== Keratin 8 (KRT8), Sus scrofa ==

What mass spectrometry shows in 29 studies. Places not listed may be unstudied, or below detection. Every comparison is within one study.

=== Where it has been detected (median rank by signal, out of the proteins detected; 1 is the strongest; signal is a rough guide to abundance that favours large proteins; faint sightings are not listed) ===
duodenum  rank 1 of 3500 (1 study)
jejunum  rank 1 of 3500 (1 study)
ileum  rank 1 of 3300 (1 study)
cecum  rank 2 of 3500 (1 study)
stomach fundus  rank 2 of 2400 (1 study)
proximal colon  rank 4 of 3500 (1 study)
endometrium  rank 5 of 5100 (1 study)
stomach pylorus  rank 4 of 3000 (1 study)
pancreatic ductal organoids  rank 12 of 8300 (1 study)
distal colon  rank 8 of 3200 (1 study)
anterior pituitary cells  rank 20 of 6400 (1 study)
bladder urothelium  rank 6 of 490 (1 study)
jejunum  rank 14 of 1300 (1 study)
pancreas  rank 43 of 6000 (1 study)
liver  rank 45 of 3700 (2 studies, 42 to 48)
breast  rank 36 of 2200 (1 study)
jejunum (Sus scrofa domesticus with Porcine epidemic diarrhea virus)  rank 33 of 1300 (1 study)
pituitary gland  rank 78 of 6400 (1 study)
kidney  rank 67 of 3300 (1 study)
lung  rank 91 of 4200 (2 studies, 38 to 140)
lung lower lobe  rank 82 of 3200 (1 study)
vocal fold  rank 58 of 1600 (1 study)
lung upper lobe  rank 87 of 2900 (1 study)
lung  rank 120 of 4600 (1 study)
glomerulus  rank 170 of 1400 (1 study)
airway leukocytes  rank 340 of 2400 (1 study)
IPEC-J2 cells  rank 350 of 2000 (1 study)
IPEC-J2 cells (Sus scrofa with Salmonella enterica)  rank 360 of 2100 (1 study)
right atrium  rank 580 of 5200 (1 study)
peripheral blood mononuclear cells  rank 680 of 2800 (1 study)
right ventricle  rank 1200 of 5000 (1 study)
granulosa cells  rank 1100 of 3700 (2 studies, 690 to 1400)
left atrium  rank 1400 of 5200 (1 study)
skeletal muscle  rank 1600 of 3000 (1 study)
longissimus dorsi muscle  rank 2300 of 5100 (1 study)
left ventricle  rank 2900 of 5000 (1 study)

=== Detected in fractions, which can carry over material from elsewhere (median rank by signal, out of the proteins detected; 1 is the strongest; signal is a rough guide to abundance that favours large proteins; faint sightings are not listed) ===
small intestine, decellularized extracellular matrix  rank 36 of 220 (1 study)
breast, decellularized extracellular matrix  rank 87 of 1300 (1 study)
kidney, cytosol  rank 150 of 1600 (1 study)
liver, microsomes  rank 180 of 1600 (1 study)
stomach, decellularized extracellular matrix  rank 130 of 660 (1 study)
gastric parietal cells, tubulovesicles  rank 270 of 2400 (1 study)
liver, cytosol  rank 320 of 1300 (1 study)
gastric parietal cells, stimulation-associated vesicles  rank 490 of 2400 (1 study)

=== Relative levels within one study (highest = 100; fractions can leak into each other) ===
jejunum 100, distal colon 27, proximal colon 26

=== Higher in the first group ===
liver of 3-day-old wild-type piglets; born to hyperglycemic mothers vs born to normoglycemic mothers: 1.7x (n=9)

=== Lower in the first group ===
jejunum of 7-day-old piglets; PEDV infection vs uninfected control: 1.7x (n=7)

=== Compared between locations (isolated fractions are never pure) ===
gastrointestinal mucus of adult pig; jejunum vs proximal colon: 3.8x higher (n=3)
heart tissue biopsies of pigs; left atrium vs left ventricle: 5.1x higher (n=3)